## Cerebrospinal fluid proteins in Alzheimer's disease compared with controls

Cerebrospinal fluid was collected from people with Alzheimer's disease and from control individuals, then digested and measured by data-independent acquisition on a trapped ion mobility mass spectrometer. Because CSF is in direct contact with the brain, proteins released by neurons and glia can be detected in it and may serve as disease markers.

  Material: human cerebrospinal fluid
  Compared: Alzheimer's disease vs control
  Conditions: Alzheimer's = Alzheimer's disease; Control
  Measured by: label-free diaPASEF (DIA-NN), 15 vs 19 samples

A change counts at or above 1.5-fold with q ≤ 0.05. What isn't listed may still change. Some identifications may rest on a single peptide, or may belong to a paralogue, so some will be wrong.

Of 1406 proteins tested, 6 were higher and 8 lower in “Alzheimer's” than in “Control”.

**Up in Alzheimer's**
Lipopolysaccharide-binding protein (LBP): 2.1x, 14/15 agree; 14-3-3 protein zeta/delta (YWHAZ): 1.9x, 14/15 agree; Phosphoglycerate mutase 1 (PGAM1): 1.8x, 13/15 agree; 14-3-3 protein epsilon (YWHAE): 1.7x, 14/15 agree; 14-3-3 protein beta/alpha (YWHAB): 1.7x, 14/15 agree; Actin, cytoplasmic 1 (ACTB): 1.5x, 13/15 agree.

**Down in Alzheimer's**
Neuronal pentraxin-2 (NPTX2): 2x, 14/15 agree; WAP four-disulfide core domain protein 1 (WFDC1): 2x, 13/15 agree; Uncharacterized protein C11orf87 (C11orf87): 1.9x, 12/15 agree; Neurosecretory protein VGF (VGF): 1.8x, 14/15 agree; Cerebellin-3 (CBLN3): 1.8x, 13/15 agree; Cerebellin-4 (CBLN4): 1.7x, 12/15 agree; Prepronociceptin (PNOC): 1.6x, 14/15 agree; Secretogranin-1 (CHGB): 1.5x, 14/15 agree.

Several 14-3-3 isoforms and the glycolytic enzyme phosphoglycerate mutase 1 are higher in Alzheimer's CSF. These intracellular proteins are thought to leak from damaged brain cells. Synaptic and neurosecretory proteins, including neuronal pentraxin-2, VGF, cerebellins 3 and 4, prepronociceptin and secretogranin-1, are lower, which fits synapse loss.